## Dmel\CG14715 – Peptidylprolyl isomerase, Drosophila melanogaster

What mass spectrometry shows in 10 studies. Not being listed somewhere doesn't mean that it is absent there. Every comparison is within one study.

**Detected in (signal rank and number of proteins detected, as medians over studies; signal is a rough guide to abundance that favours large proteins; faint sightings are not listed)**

S2 cells (Drosophila melanogaster with Cricket paralysis virus) — no. 180 of 1400 (1 study)
S2 cells — no. 210 of 1400 (1 study)
embryo — no. 240 of 1600 (1 study)
testis — no. 1600 of 5700 (1 study)
flight muscle — no. 1300 of 2200 (1 study)
midgut — no. 1600 of 2400 (1 study)
head — no. 2600 of 5100 (2 studies, 2000 to 3100)

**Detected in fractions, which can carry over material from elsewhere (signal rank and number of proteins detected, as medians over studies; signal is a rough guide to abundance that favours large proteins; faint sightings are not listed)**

L2-4 cells, soluble nuclear extract — no. 120 of 3800 (1 study)
L2-4 cells, membranes — no. 140 of 3900 (1 study)
L2-4 cells, chromatin — no. 150 of 3400 (1 study)
L2-4 cells, cytoplasm — no. 230 of 3300 (1 study)
L2-4 cells, final pellet — no. 450 of 3300 (1 study)

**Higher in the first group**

Drosophila melanogaster prepupae; Lsp2 knockdown vs control: quantified only in prepupa Lsp2 KD (n=6)
wing imaginal discs of third-instar larvae of Drosophila melanogaster; RpS3 heterozygous mutant vs wild type: 1.8-fold (n=3)